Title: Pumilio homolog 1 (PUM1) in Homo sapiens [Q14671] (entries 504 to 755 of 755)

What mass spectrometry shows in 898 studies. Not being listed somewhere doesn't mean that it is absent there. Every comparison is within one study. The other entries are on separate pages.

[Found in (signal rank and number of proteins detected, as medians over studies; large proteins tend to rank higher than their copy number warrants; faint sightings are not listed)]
  monocyte-derived macrophages — #3200 of 5800 (3 studies, 2800 to 3600)
  kidney tubulointerstitium — #3500 of 6800 (1 study)
  cerebellum — #2600 of 3700 (1 study)
  IMR-90 cells — #3700 of 7500 (1 study)
  microglia — #3600 of 7200 (1 study)
  HMC3 cells — #3900 of 8200 (1 study)
  monocyte-derived mature dendritic cells — #2700 of 3900 (1 study)
  pancreatic tumor — #4000 of 8200 (2 studies, 3300 to 4600)
  jejunal enteroids — #3600 of 6700 (1 study)
  rectal cancer — #2800 of 4000 (1 study)
  high-grade glioma — #3000 of 4600 (1 study)
  gingival fibroblasts (Homo sapiens with Human alphaherpesvirus 1) — #3200 of 5200 (1 study)
  skin organoid epidermis — #3800 of 7100 (1 study)
  iPSC-derived macrophages — #3900 of 7200 (2 studies, 3500 to 4200)
  kidney cortex — #3600 of 6200 (1 study)
  synovial fibroblasts — #3500 of 6000 (1 study)
  kidney — #3100 of 4500 (1 study)
  coronary artery endothelial cells — #3200 of 4800 (1 study)
  oral squamous cell carcinoma — #3100 of 4600 (1 study)
  brain — #3700 of 6300 (1 study)
  entorhinal cortex — #3200 of 4800 (1 study)
  T2 cells — #3200 of 4700 (1 study)
  articular chondrocytes — #4000 of 7200 (1 study)
  valve interstitial cells — #4100 of 7600 (1 study)
  patient-derived tumoroids — #3900 of 6600 (1 study)
  SCaBER cells — #3500 of 5400 (1 study)
  CD4+ CAR-T cells — #3400 of 5100 (1 study)
  thoracic aorta — #4000 of 6800 (1 study)
  placenta barrier model — #4100 of 7000 (1 study)
  astrocytes (Homo sapiens with Severe acute respiratory syndrome coronavirus 2) — #3700 of 5600 (1 study)
  left ventricle — #4100 of 6700 (2 studies, 3900 to 4300)
  AMO-1 cells — #3600 of 5300 (1 study)
  EBC-1 cells — #4200 of 7100 (1 study)
  iPSC-derived midbrain dopaminergic neurons — #4200 of 6800 (2 studies, 3900 to 4400)
  liver — #3900 of 6000 (4 studies, 2700 to 5300)
  astrocytes (Homo sapiens with Human immunodeficiency virus 1 with Severe acute respiratory syndrome coronavirus 2) — #3800 of 5600 (1 study)
  prostate cancer organoids — #4300 of 7100 (1 study)
  choroid plexus organoids — #4100 of 6300 (1 study)
  lung tumor — #4400 of 6800 (2 studies, 4300 to 4500)
  pancreas — #4200 of 6200 (1 study)
  RCC4 cells — #4400 of 6300 (1 study)

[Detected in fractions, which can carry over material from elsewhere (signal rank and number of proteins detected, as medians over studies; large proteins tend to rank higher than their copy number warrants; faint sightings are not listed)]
  MDA-MB-231 cells, nucleus — #100 of 4600 (1 study)
  KU812 cells, RNA-binding proteome — #110 of 1400 (1 study)
  fibroblasts, organelles (Homo sapiens with Murine respirovirus) — #450 of 6700 (1 study)
  fibroblasts, organelles — #460 of 6700 (1 study)
  SHEP21N cells, membranes — #340 of 3200 (1 study)
  HEK293 cells, polysome fractions 9-10 — #360 of 2900 (1 study)
  HEK293 cells, polysome fractions 11-20 — #360 of 2300 (1 study)
  HEK293T cells, gel filtration complex fractions — #300 of 1500 (1 study)
  HEK293F cells, sucrose cushion pellet — #380 of 2000 (1 study)
  HEK293T cells, microsomes — #800 of 6400 (1 study)
  SiHa cells, cytoplasm — #530 of 2200 (1 study)
  fibroblasts, nucleus — #1000 of 6600 (1 study)
  HEK293T cells, REEP5-positive ER membrane vesicles — #770 of 3700 (1 study)
  T128 cells, cell surface — #720 of 2800 (1 study)
  fibroblasts, nucleus (Homo sapiens with Murine respirovirus) — #1200 of 6600 (1 study)
  kidney organoids, extracellular matrix — #920 of 3500 (1 study)
  16HBE14o- cells, microvesicles — #1000 of 3800 (1 study)
  iPSC-derived motor neurons, synaptosomes — #980 of 3300 (1 study)
  rhabdomyosarcoma cells, membranes — #1100 of 4500 (1 study)
  PC-3 cells, membranes — #1300 of 4600 (1 study)
  fibroblasts, cytosol — #1500 of 6100 (1 study)
  fibroblasts, cytosol (Homo sapiens with Murine respirovirus) — #1500 of 5900 (1 study)
  K562 cells, NP-40-soluble fraction — #1400 of 5400 (1 study)
  Huh7 cells, cytoplasm — #1700 of 5700 (1 study)
  angular gyrus, sarkosyl-insoluble fraction — #2100 of 7500 (1 study)
  IMR-90 cells, insoluble fraction — #2200 of 7300 (1 study)

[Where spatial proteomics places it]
  nucleus (UniProt gives cytoplasm and p-body) — U2OS cells, NCI-H1975 cells, NCI-H2009 cells

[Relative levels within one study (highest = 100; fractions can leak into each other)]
  liver sinusoidal endothelial cells 100, hepatic stellate cells 90, Kupffer cells 25, hepatocytes 13
  UT-7 cells 100, U-937 cells 90, MM6 cells 85, Mono-Mac-6 cells 79, down to MOLM-13 cells 43
  SU.86.86 cells 100, KYSE-270 cells 81, TT cells 62, COR-L24 cells 44
  HEK293T cells 100, HCT116 cells 81, RPE1 cells 68, U2OS cells 55
  HuH-6 cells 100, Huh7 cells 80, Hep3B cells 80, SNU-387 cells 78, down to PLC/PRF/5 cells 43
  MIA PaCa-2 cells 100, AsPC-1 cells 77, SW1990 cells 76, PANC-1 cells 74, down to Panc 10.05 cells 39
  Huh-6 cells 100, PH5CM-LTb1 cells 82, Huh7 cells 80, Hep3B cells 80, down to PLC/PRF/5 cells 42
  fractions of HEK293T cells: microsomes 100, SEC61b-positive ER membrane vesicles 57, whole 54
  fractions of MDA-MB-231 cells: blebbisomes 100, small extracellular vesicles 94, motile vesicles 49, large extracellular vesicles 16

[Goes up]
  EBV infection (2 days) vs uninfected — primary B cells isolated from human peripheral blood and cultured — 1.3x (n=3)
  BT-549 triple-negative breast cancer cells vs non-tumorigenic MCF-10A cells — human BT-549 breast cancer cells vs human MCF-10A breast epithelial cells — 1.9x (n=9)
  colorectal cancer tumor vs adjacent normal tissue — colon tissue from colorectal cancer patients — 1.8x (n=45)
  late basophilic stage vs proerythroblast/early basophilic stage — FACS-sorted erythroid cells from in vitro differentiation of human CD34+ hematopoietic stem and progenitor cells — 1.7x (n=4)
  polychromatophilic stage vs late basophilic stage — FACS-sorted erythroid cells from in vitro differentiation of human CD34+ hematopoietic stem and progenitor cells — 1.8x (n=4)
  Httex1 72Q vs Httex1 16Q — urea-soluble insoluble fraction of human HEK293 cells transfected with huntingtin exon 1 constructs — 23x (n=3)
  Httex1 72Q-GFP vs GFP alone — urea-soluble insoluble fraction of human HEK293 cells transfected with huntingtin exon 1 constructs — 13x (n=3)
  iPSC 201B7 vs parental dermal fibroblasts — human induced pluripotent stem cells 201B7 vs human dermal fibroblasts HDF1388 in culture — 2.7x (n=3)
  MDA-MB-231 triple-negative breast cancer cells vs non-tumorigenic MCF-10A cells — human MDA-MB-231 breast cancer cells vs human MCF-10A breast epithelial cells — 1.7x (n=9)
  48 h after enzymatic dissociation vs undissociated monolayer — human induced pluripotent stem cell-derived retinal pigment epithelium monolayers — 1.3x (n=3)

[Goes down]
  PeS-9 (4 µM, 48 h) vs DMSO vehicle — human 22Rv1 prostate cancer cells — 1.9x (n=3)
  PR8 wild-type influenza A virus infection vs mock — human A549 cells — 1.5x (n=6)
  PR8 virus with NS1 F103/M106 infection vs mock — human A549 cells — 1.9x (n=6)
  dexamethasone (1 µM, 48 h) vs untreated — human A549 lung adenocarcinoma cells — 1.7x (n=4)
  prototypic OROV BeAn infection vs mock — brain organoids derived from human induced pluripotent stem cells — 3.3x (n=3)
  novel reassortant OROV infection vs mock — brain organoids derived from human induced pluripotent stem cells — 2.9x (n=3)
  RS-35d (20 µM, 24 h) vs DMSO vehicle — human BxPC-3 pancreatic ductal adenocarcinoma cells — 3.7x (n=3)
  day 120 vs day 0 of differentiation — human cerebral organoids derived from stem cells — 1.5x (n=4)
  cortical organoids (BrainPhys medium) vs undifferentiated iPSCs — 10-week cortical organoids differentiated from human induced pluripotent stem cells vs human induced pluripotent stem cells (UCLiOO017-A-1 line) — 2x (n=3)
  conversion into adipocyte-like cells vs non-converted fibroblasts — normal human dermal fibroblasts cultured in vitro — 3.4x (n=6)
  Alzheimer's disease (Braak 4-6) vs non-demented controls (Braak 0-3) — frontal cortex tissue homogenates from human donors — 1.5x (n=30)
  CSC-enriched spheroids in serum-free 3D culture vs adherent parental cells in serum-containing medium — human HCT116 colorectal cancer cells — 2.1x (n=3)
  MG132 vs DMSO in cysteine-free medium — human HEK293T cells — 1.6x (n=4)
  MVA infection (18 h) vs mock-infected — human HFFF-TERT telomerase-immortalised foreskin fibroblasts — 1.5x (n=2)
  ionizing radiation-induced senescence vs proliferating cells — human hTERT RPE-1 retinal pigment epithelial cells — 1.7x (n=4)
  day 7 vs day 0 of differentiation — human imBMEP-A immortalized bone marrow erythroid progenitor cells — 2.7x (n=8)
  induced hepatocytes vs iPSCs, both control — induced hepatocytes differentiated from human iPSCs in culture vs human induced pluripotent stem cells — 1.7x (n=5)
  day 2 vs day 0 of neuronal differentiation — H9 human embryonic stem cells differentiating into induced neurons by NGN2 induction — 1.5x (n=2)
  day 4 vs day 0 of neuronal differentiation — H9 human embryonic stem cells differentiating into induced neurons by NGN2 induction — 1.5x (n=2)
  day 6 vs day 0 of neuronal differentiation — H9 human embryonic stem cells differentiating into induced neurons by NGN2 induction — 1.4x (n=2)
  day 8 vs day 0 of neuronal differentiation — H9 human embryonic stem cells differentiating into induced neurons by NGN2 induction — 1.3x (n=2); this study has 2 more such comparisons
  day 40 neurons vs undifferentiated iPSCs — human iPSC-derived NGN2-induced glial-free excitatory neurons (igNeurons) differentiated from iPSCs — 1.7x (n=3)
  day 7 of neuronal induction vs undifferentiated iPSCs — human iPSC-derived cells carrying doxycycline-inducible NGN2, cultured feeder-free — 1.8x (n=3)
  day 14 of neuronal induction vs undifferentiated iPSCs — human iPSC-derived cells carrying doxycycline-inducible NGN2, cultured feeder-free — 2.1x (n=3)
  day 60 vs day 5 of maturation, wild type — human iPSC-derived cardiomyocytes — 4.4x (n=3)
  day 60 vs day 5 of maturation, cTnC D65A mutant — human iPSC-derived cardiomyocytes — 2.5x (n=3)
  day 17 of differentiation vs day 0 — human induced pluripotent stem cells differentiated into keratinocytes in culture — 1.5x (n=5)
  day 7 of neuronal differentiation vs undifferentiated iPSCs — human KOLF2.1J iPSCs differentiated into neurons in culture — 1.7x (n=5)
  day 10 of neuronal differentiation vs undifferentiated iPSCs — human KOLF2.1J iPSCs differentiated into neurons in culture — 2.1x (n=5)
  day 14 of neuronal differentiation vs undifferentiated iPSCs — human KOLF2.1J iPSCs differentiated into neurons in culture — 2.5x (n=5)
  day 21 of neuronal differentiation vs undifferentiated iPSCs — human KOLF2.1J iPSCs differentiated into neurons in culture — 2.4x (n=5)
  day 28 of neuronal differentiation vs undifferentiated iPSCs — human KOLF2.1J iPSCs differentiated into neurons in culture — 2.9x (n=5)
  day 3 vs day 0 of doxycycline-induced NGN3 differentiation — human NGN3-inducible iPSC-derived neurons (NGN3m line) differentiated in culture — 1.5x (n=3)
  day 5 vs day 0 of doxycycline-induced NGN3 differentiation — human NGN3-inducible iPSC-derived neurons (NGN3m line) differentiated in culture — 1.9x (n=3)
  HSV-1 (MOI 0.1, 5 days) vs mock infection — human iPSC-derived (KOLF2.1J) neurons differentiated for 21 days — 1.7x (n=3)
  day 7 of differentiation vs day 0 iPSCs — human Ff-I01 iPSCs differentiated into hepatocyte-like cells in 2D culture — 1.4x (n=3)
  day 13 of differentiation vs day 0 iPSCs — human Ff-I01 iPSCs differentiated into hepatocyte-like cells in 2D culture — 1.5x (n=3)
  day 17 of differentiation vs day 0 iPSCs — human Ff-I01 iPSCs differentiated into hepatocyte-like cells in 2D culture — 2.2x (n=2)
  day 21 of differentiation vs day 0 iPSCs — human Ff-I01 iPSCs differentiated into hepatocyte-like cells in 2D culture — 1.7x (n=3)
  PMA vs untreated, in SNORD127-inactivated cells — human K562 cells with SNORD127 gene inactivated — 1.7x (n=3)
  ATP6V1E1 knockdown vs non-targeting control — lysosomes isolated by Lyso-IP from human K562 CRISPRi cells (total lysosomal extract) — 1.4x (n=3)
  STARD7 shRNA knockdown vs control shRNA — human MCF7 breast cancer cells — 2x (n=3)
  actinomycin D (18 h) vs untreated — human MDA-MB-231 breast cancer cells — 2.3x (n=5)
  100 nM crenolanib vs DMSO control — human MOLM-14 acute myeloid leukemia cells — 1.4x (n=3)
  wheldone (1 µM, 24 h) vs DMSO — human OV231 ovarian cancer cells — 1.5x (n=3)
  5 uM brequinar (24 h) vs DMSO — human PaTu-8988T pancreatic cancer cells — 1.6x (n=3)
  day 8 vs day 0 of neuronal induction, 2D culture — human ReNcell neural stem cells differentiated into neurons — 1.3x (n=2)
  day 18 vs day 0 of neuronal induction, 2D culture — human ReNcell neural stem cells differentiated into neurons — 1.5x (n=2)
  2 days after wounding vs 1 day after wounding — full-thickness skin biopsies from leg wounds of healthy older adults — 1.4x (n=14)
  7 days after wounding vs 1 day after wounding — full-thickness skin biopsies from leg wounds of healthy older adults — 1.3x (n=14)
  FB23-2 (8 µM, 24 h) vs DMSO — patient-derived SU-DIPGXIII diffuse midline glioma cells — 2.1x (n=3)
  PMA-differentiated M0 macrophages vs undifferentiated THP-1 monocytes — PMA-differentiated human THP-1 macrophages vs human THP-1 cells — 1.9x (n=3)
  lytic reactivation vs latent, both UV-crosslinked — XRNAX interphase extracts from KSHV-infected human TREx-BCBL1-RTA cells — 2.7x (n=2)
  DON vs untreated — human U1 promonocytic cells latently infected with HIV-1 — 1.4x (n=3)
  DON plus prostratin vs untreated — human U1 promonocytic cells latently infected with HIV-1 — 1.4x (n=3)
  DON vs untreated — human U937 promonocytic cells — 1.4x (n=3)
  DON plus prostratin vs untreated — human U937 promonocytic cells — 1.3x (n=3)

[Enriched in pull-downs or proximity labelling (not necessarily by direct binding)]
  APEX-KCNK3 pull-down vs YFP or empty-vector control — streptavidin pull-downs of biotinylated proteins from human cells expressing APEX constructs — quantified only in APEX-KCNK3 (n=3)
  FLAG-TurboID-UPF1 vs FLAG-TurboID alone, in SMG7 knockout cells — streptavidin pull-downs of biotinylated proteins from human Flp-In T-REx 293 cells expressing FLAG-TurboID constructs — 2x (n=3)
  BirA-ADAR1 p150 vs BirA-GFP, untreated — BioID proximity-labeling pull-downs from human Flp-In T-REx 293 cells — quantified only in p150 untreated (n=3)
  BirA-ADAR1 p150 vs BirA-GFP, both interferon alpha 2a treated — BioID proximity-labeling pull-downs from human Flp-In T-REx 293 cells — quantified only in p150 IFN (n=3)
  BirA-ADAR1 p150 EAA mutant vs BirA-GFP, both interferon alpha 2a treated — BioID proximity-labeling pull-downs from human Flp-In T-REx 293 cells — quantified only in p150 EAA IFN (n=3)
  RNA1.2 sense probe vs antisense probe — lncRNA RAP-MS pull-downs from human foreskin fibroblasts lytically infected with HCMV Toledo — quantified only in RNA1.2 sense (n=2)
  FLAG-MAPK1 pull-down vs empty vector pull-down — anti-FLAG pull-downs from human HCT116 colon cancer cells — 2.2x (n=6)
  wild-type Sec61b pull-down with ER stress-inducing drug vs control pull-down — Sec61b pull-downs from human HEK293 cells — 4.3x (n=2)
  UV crosslinked vs non-crosslinked — poly(A) RNA-bound proteins from mitochondria isolated from 4-thiouridine-labelled human HEK293e cells — 50x (n=6)
  BirA*-FLAG-HDLBP induced (doxycycline) vs uninduced, both with biotin — streptavidin pull-downs of biotinylated proteins from human HEK293 Flp-In T-REx cells carrying BirA*-FLAG-HDLBP — quantified only in HDLBP BioID (n=2)
  APEX2-CFTR WT pull-down vs non-transfected cells — streptavidin pull-downs of biotinylated proteins from human HEK293 cells — 5.5x (n=3)
  EPOP C-terminal mutant pull-down vs GFP alone — anti-FLAG pull-downs from human HEK293 cells stably expressing FLAG-HA-EPOP vs anti-FLAG pull-downs from human HEK293 cells stably expressing FLAG-HA-GFP — quantified only in EPOP Cterm mutant (n=4)
  anti-ADAR1 IP vs IgG IP — anti-ADAR1 pull-downs from human Flp-In T-REx 293 cells vs anti-IgG pull-downs from human Flp-In T-REx 293 cells — quantified only in ADAR1 IP (n=6)
  wild-type TTP-APEX2 pull-down vs GFP-APEX2 pull-down — streptavidin pull-downs of APEX2-labelled proteins from human HEK293 cells expressing APEX2-fused constructs — 3.7x (n=3)
  alkyne probe ABP816 pull-down vs DMSO — streptavidin pull-downs of probe-labelled HEK293 cell lysate — quantified only in Probe ABP816 (n=3)
  HA-miniTurboID-DPP9 S730A pull-down vs cells without bait, both with thapsigargin — streptavidin pull-downs of biotinylated proteins from human HEK293 DPP9 knockout Flp-In T-REx cells — quantified only in mTB-DPP9 S730A bait (n=2)
  wild-type eGFP-FUS co-IP vs FLAG-eGFP control co-IP — anti-GFP co-IPs from human HEK293T cells expressing eGFP-tagged proteins — quantified only in WT FUS (n=3)
  P525L eGFP-FUS co-IP vs FLAG-eGFP control co-IP — anti-GFP co-IPs from human HEK293T cells expressing eGFP-tagged proteins — quantified only in P525L FUS (n=3)
  TurboID-FOXQ1 pull-down vs TurboID alone — streptavidin pull-downs from human HEK293T cells expressing TurboID, treated with biotin — 2.8x (n=4)
  APEX2-SEC12 vs APEX2 alone, in parental cells — human 293T cells expressing APEX2 alone or APEX2-tagged ER exit site components — quantified only in PAR SEC12 (n=4)
  APEX2-SEC13 vs APEX2 alone, in parental cells — human 293T cells expressing APEX2 alone or APEX2-tagged ER exit site components — quantified only in PAR SEC13 (n=4)
  APEX2-SEC23B vs APEX2 alone, in parental cells — human 293T cells expressing APEX2 alone or APEX2-tagged ER exit site components — quantified only in PAR SEC23B (n=4)
  APEX2-SEC24A vs APEX2 alone, in parental cells — human 293T cells expressing APEX2 alone or APEX2-tagged ER exit site components — quantified only in PAR SEC24A (n=4)
  APEX2-HspB2 with equimolar HspB3 vs APEX2-NLS control — streptavidin pull-downs of biotinylated proteins from human HEK293T cells — 3.3x (n=2)
  full-length HA-NS1 (PR8, S103/I106, G184) pull-down vs untransfected control — anti-HA pull-downs from human HEK293T cells — 4.1x (n=4)
  wild-type TTP-APEX2 pull-down vs GFP-APEX2 control — streptavidin pull-downs of APEX2-labelled proteins from doxycycline-induced human HEK293T cells expressing APEX2 fusion constructs — 4.3x (n=3)
  K1 anti-dsRNA antibody pull-down vs control — anti-dsRNA antibody pull-downs from human HEK293T cell lysate — 8.7x (n=4)
  NUDT5-3xFlag pull-down vs untagged control pull-down — anti-FLAG pull-downs from human HEK293T cells — 2.4x (n=3, technical repeats)
  HA-tagged IGF2BP2 pull-down vs empty-vector control pull-down, mock-infected — anti-HA pull-downs from human Huh7.5 hepatoma cells — quantified only in IGF2BP2 mock (n=5)
  AS25 monobody pull-down vs HA4 Y87A control monobody pull-down — streptavidin pull-downs with biotinylated monobodies from human K562 cell lysate — 2.1x (n=3)
  anti-BOLL pull-down vs IgG control pull-down — immunoprecipitates from oocyte-like cells differentiated from human H9 embryonic stem cells with BMP4 and BOLL overexpression — 26x (n=2)
  UV crosslinked vs non-crosslinked — RNA-binding protein eRIC pull-downs from cultured patient-derived human osteosarcoma cells — 2.4x (n=8)
  APEX2-CCNF biotinylation with biotin-phenol vs without biotin-phenol — streptavidin pull-downs from human SH-SY5Y cells stably expressing myc-APEX2-CCNF — 21x (n=3)
  anti-PUM1 co-IP vs anti-IgG co-IP, with RNase A — antibody co-immunoprecipitates from human TCam-2 cells — quantified only in PUM1 co-IP (n=2)
  G3BP1-APEX vs NES-APEX pull-down, both with DMSO and arsenate stress — streptavidin pull-downs of APEX-biotinylated proteins from tetracycline-induced human U2OS cells under sodium arsenate stress — 4.2x (n=3)
  G3BP1-APEX vs NES-APEX pull-down, both with QUMA-1 and arsenate stress — streptavidin pull-downs of APEX-biotinylated proteins from tetracycline-induced human U2OS cells under sodium arsenate stress — 3.6x (n=4)
  MX2-TurboID fusion vs TurboID released from MX2 (T2A control), no interferon — streptavidin pull-downs of biotinylated proteins from human U87-MG cells expressing doxycycline-induced MX2 constructs with TurboID — 5.2x (n=4)
  MX2-TurboID fusion vs TurboID released from MX2 (T2A control), both infected with HSV-1 — streptavidin pull-downs of biotinylated proteins from human U87-MG cells expressing doxycycline-induced MX2 constructs with TurboID — 5.3x (n=4)

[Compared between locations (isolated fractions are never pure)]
  nucleus vs cytoplasm in mock-infected cells — Homo sapiens cultured cells — 2.9x higher (n=4)
  fibroblasts vs iPSCs — Homo sapiens — 1.5x lower (n=3)
  foreskin fibroblasts vs H9 embryonic stem cells — Homo sapiens — 1.4x lower (n=3)
  foreskin fibroblasts vs HS980 embryonic stem cells — Homo sapiens — 1.4x lower (n=3)
  microsomes vs cell lysate — human HEK293T cells expressing cleavable epitope-tagged REEP5 — 1.6x higher (n=3)
  microsomes vs cell lysate — human HEK293T cells expressing cleavable epitope-tagged SEC61b — 1.8x higher (n=3)
  hepatic stellate cells vs hepatocytes — Homo sapiens — 6.8x higher (n=3)
  neurites vs somata, wild-type ZNF804A — Homo sapiens iPSC-derived cortical neurons — 1.6x lower (n=5)
  liver sinusoidal endothelial cells vs hepatocytes — Homo sapiens — 7.7x higher (n=3)
  MoVes vs small EVs — extracellular vesicles from human MDA-MB-231 breast cancer cells — 1.7x lower (n=3)
  nucleus vs cytosol — human neural stem cells — 1.8x higher (n=4)
  fibroblast-like synoviocytes vs mesenchymal stromal cells — Homo sapiens — 1.5x lower (n=5)

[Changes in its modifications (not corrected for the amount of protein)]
  K150 acetylation (Q14671): HDAC3 knockout with catalytically inactive HDAC3 vs wild type — human HAP1 cells — 1.5x higher (n=3)
  K150 acetylation (Q14671): KANSL2 knockout vs wild type — human JJN3 multiple myeloma cells — 1.6x higher (n=4)
  K151 acetylation (Q14671): HDAC3 knockout with catalytically inactive HDAC3 vs wild type — human HAP1 cells — 1.4x higher (n=3)
  K255 acetylation (Q14671): HDAC3 knockout with catalytically inactive HDAC3 vs wild type — human HAP1 cells — 1.6x higher (n=3)
  K794 acetylation (Q14671): MS-275 (3 µM, 24 h) vs untreated — human HAP1 cells — 1.4x higher (n=3)
  K794 GlyGly(K) remnant of ubiquitin and ISG15 conjugation (Q14671): ISG15 knockdown vs control — lipid droplets isolated from oleic acid-treated, Mycobacterium tuberculosis-infected human THP-1 macrophages — quantified only in Control (n=3)
  K8 acetylation (Q14671): HDAC3 knockout with catalytically inactive HDAC3 vs wild type — human HAP1 cells — 1.6x higher (n=3)
  S124 phosphorylation (Q14671): 10% serum (10 min) vs untreated — human cardiac myocytes (HCM) in culture — 1.6x higher (n=4)
  S124 phosphorylation (Q14671): monkeypox virus infection (24 h) vs mock — human foreskin fibroblast HFF-1 cells — quantified only in MPXV 24 h (n=5)
  S124 phosphorylation (Q14671): cisplatin for 24 h vs untreated, V5-CT45 cells — human OVCAR5 ovarian cancer cells — 2.8x lower (n=4)
  S124 phosphorylation (Q14671): okadaic acid vs untreated — human retinal pigment epithelial cells — 1.6x higher (n=3)
  S124 phosphorylation (Q14671): 2 µM rosiglitazone vs solvent control — differentiated human SGBS adipocytes at day 12 — 2.2x higher (n=4)
  S17 phosphorylation (Q14671): 10% serum (10 min) vs untreated — human ML-1 cells — 5.2x higher (n=4)
  S19 phosphorylation (Q14671): 30 min anti-IgM stimulation vs unstimulated, both with DMSO solvent — human BL-2 Burkitt lymphoma cells — 2.9x lower (n=2)
  S209 phosphorylation (Q14671): 10% serum (10 min) vs untreated — human HaCaT cells — 1.8x higher (n=4)
  S209 phosphorylation (Q14671): cardiac progenitor cell EVs (30 min) vs PBS — human HMEC-1 microvascular endothelial cells — 2.3x higher (n=3)
  S209 phosphorylation (Q14671): calcium ionophore-derived EVs (30 min) vs PBS — human HMEC-1 microvascular endothelial cells — 3.8x lower (n=3)
  S209 phosphorylation (Q14671): 10% serum (10 min) vs untreated — human ML-1 cells — 1.5x lower (n=4)
  S229 phosphorylation (Q14671): 10% serum (10 min) vs untreated — human cardiac myocytes (HCM) in culture — 2.8x lower (n=4)
  S229 phosphorylation (Q14671): 10% serum (10 min) vs untreated — human DLD-1 cells — 1.6x lower (n=4)
  S229 phosphorylation (Q14671): 10% serum (10 min) vs untreated — human HaCaT cells — 2.8x lower (n=4)
  S229 phosphorylation (Q14671): glucagon vs vehicle — human hepatocellular carcinoma cells, phosphopeptide-enriched — 3.1x higher (n=4)
  S229 phosphorylation (Q14671): 10% serum (10 min) vs untreated — human ML-1 cells — 2.5x lower (n=4)
  S247 phosphorylation (Q14671): DYRK1A(WT)-SFB overexpression vs parental — human RPE-1 retinal pigment epithelial cells — 1.5x higher (n=4)
  S247 phosphorylation (Q14671): kinase-dead DYRK1A(K188R)-SFB vs wild-type DYRK1A-SFB overexpression — human RPE-1 retinal pigment epithelial cells — 1.4x lower (n=4)
  S247 phosphorylation (Q14671): 8 days vs 0 min of differentiation — human pluripotent stem cells differentiating into cerebral organoids — 1.5x lower (n=4)
  S709 phosphorylation (Q14671): CT45 siRNA vs control siRNA, untreated — human 59M ovarian cancer cells — 1.7x lower (n=4)
  S709 phosphorylation (Q14671): 10% serum (10 min) vs untreated — human DLD-1 cells — 1.7x higher (n=4)
  S709 phosphorylation (Q14671): glucagon vs vehicle — human hepatocellular carcinoma cells, phosphopeptide-enriched — 3.6x higher (n=4)
  S709 phosphorylation (Q14671): calcium ionophore-derived EVs (30 min) vs PBS — human HMEC-1 microvascular endothelial cells — 1.9x higher (n=3)
  S709 phosphorylation (Q14671): activation for 6 h vs unstimulated — human Jurkat T cells — 1.6x higher (n=3)
  S709 phosphorylation (Q14671): activation for 18 h vs unstimulated — human Jurkat T cells — 1.6x higher (n=3)
  S709 phosphorylation (Q14671): vvDD-IL2 vaccinia virus infection vs mock — human PANC-1 pancreatic carcinoma cells — 1.7x lower (n=4)
  S709 phosphorylation (Q14671): 2 µM rosiglitazone vs solvent control — differentiated human SGBS adipocytes at day 12 — 2x higher (n=4)
  S709 phosphorylation (Q14671): differentiated adipocytes (solvent) vs preadipocytes — differentiated human SGBS adipocytes at day 12 vs human SGBS preadipocytes — 3.4x lower (n=4)
  S709 phosphorylation (Q14671): 1 day vs 0 min of differentiation — human pluripotent stem cells differentiating into cerebral organoids — 1.4x higher (n=4)
  S709 phosphorylation (Q14671): 4 days vs 0 min of differentiation — human pluripotent stem cells differentiating into cerebral organoids — 1.9x higher (n=4)
  S709 phosphorylation (Q14671): 8 days vs 0 min of differentiation — human pluripotent stem cells differentiating into cerebral organoids — 1.8x higher (n=4)
  S709 phosphorylation (Q14671): LB-100 (4 µM, 12 h) vs untreated — human SW-480 colorectal adenocarcinoma cells — 1.9x higher (n=4)
  S75 phosphorylation (Q14671): 10% serum (10 min) vs untreated — human DLD-1 cells — 1.5x higher (n=4)
  S806 phosphorylation (Q14671): 10% serum (10 min) vs untreated — human cardiac myocytes (HCM) in culture — 1.6x higher (n=4)
  S806 phosphorylation (Q14671): vvDD-IL2 vaccinia virus infection vs mock — human PANC-1 pancreatic carcinoma cells — 1.6x lower (n=4)
  S806 phosphorylation (Q14671): DYRK1B-SFB overexpression (doxycycline, 36 h) vs DYRK1B control line — human RPE1 epithelial cells — 1.9x higher (n=2)
  S806 phosphorylation (Q14671): DYRK1A(WT)-SFB overexpression vs parental — human RPE-1 retinal pigment epithelial cells — 1.5x higher (n=4)
  S98 phosphorylation (Q14671): CT45 siRNA vs control siRNA, untreated — human 59M ovarian cancer cells — 1.9x higher (n=4)
  S98 phosphorylation (Q14671): vvDD-IL2 vaccinia virus infection vs mock — human PANC-1 pancreatic carcinoma cells — 1.6x higher (n=4)
  S98 phosphorylation (Q14671): DYRK1A(WT)-SFB overexpression vs parental — human RPE-1 retinal pigment epithelial cells — 1.7x higher (n=4)
  T112 phosphorylation (Q14671): hypoxia and glucose deprivation vs normoxia and glucose-replete — human 5637 bladder cancer cells — 1.9x lower (n=3)
  T112 phosphorylation (Q14671): 10% serum (10 min) vs untreated — human cardiac myocytes (HCM) in culture — 1.7x lower (n=4)
  T112 phosphorylation (Q14671): vvDD-IL2 vaccinia virus infection vs mock — human PANC-1 pancreatic carcinoma cells — 2.3x lower (n=4)
  T112 phosphorylation (Q14671): okadaic acid vs untreated — human retinal pigment epithelial cells — 1.3x lower (n=3)
  T112 phosphorylation (Q14671): differentiated adipocytes (solvent) vs preadipocytes — differentiated human SGBS adipocytes at day 12 vs human SGBS preadipocytes — 2x higher (n=4)
  T112 phosphorylation (Q14671): 8 days vs 0 min of differentiation — human pluripotent stem cells differentiating into cerebral organoids — 1.4x lower (n=4)
  T112 phosphorylation (Q14671): LB-100 (4 µM, 12 h) vs untreated — human SW-480 colorectal adenocarcinoma cells — 3.3x higher (n=4)
  T1150 phosphorylation (Q14671): 30 min anti-IgM stimulation vs unstimulated, both with DMSO solvent — human BL-2 Burkitt lymphoma cells — 1.7x higher (n=2)
  T1150 phosphorylation (Q14671): vvDD-IL2 vaccinia virus infection vs mock — human PANC-1 pancreatic carcinoma cells — 1.6x lower (n=4)
  T1150 phosphorylation (Q14671): LB-100 (4 µM, 12 h) vs untreated — human SW-480 colorectal adenocarcinoma cells — 4.8x higher (n=4)
  T260 phosphorylation (Q14671): 30 min anti-IgM stimulation vs unstimulated, both with DMSO solvent — human BL-2 Burkitt lymphoma cells — 2.1x higher (n=2)